Title: ZEAMMB73_Zm00001d023990 Putative alcohol dehydrogenase superfamily protein in Zea mays

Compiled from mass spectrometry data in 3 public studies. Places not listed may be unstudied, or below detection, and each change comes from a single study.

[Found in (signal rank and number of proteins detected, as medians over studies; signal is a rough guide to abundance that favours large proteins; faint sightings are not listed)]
  leaf; rank 370 of 1500 (3 studies, 370 to 440)

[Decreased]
  PEG osmotic stress vs control in tolerant line — leaves of popcorn maize seedlings of the osmotic-tolerant inbred line 1824-2 — 2.4× (n=3)
  PEG osmotic stress vs control in sensitive line — leaves of popcorn maize seedlings of the osmotic-sensitive inbred line 1877-3 — 4× (n=3)